CNAG_01893 (Glutathione S-transferase Gst3), Cryptococcus neoformans

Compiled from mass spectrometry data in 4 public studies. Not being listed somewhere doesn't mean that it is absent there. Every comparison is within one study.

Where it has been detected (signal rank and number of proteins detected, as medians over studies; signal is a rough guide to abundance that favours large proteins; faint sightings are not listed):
cultured cells: no. 540 of 2700 (3 studies, 530 to 700)

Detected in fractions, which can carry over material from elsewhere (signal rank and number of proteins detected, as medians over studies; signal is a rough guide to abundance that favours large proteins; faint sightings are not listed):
cultured cells, cytoplasm: no. 140 of 820 (1 study)

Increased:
DMEM at 37°C and 5% CO2 vs YPD at 30°C, wild type — Cryptococcus neoformans KN99 cells — 3.1x (n=4)
hypervirulent isolate UgCl422 vs reference strain KN99α — Cryptococcus neoformans serotype A strains cultured in YPD broth — 1.6x (n=4)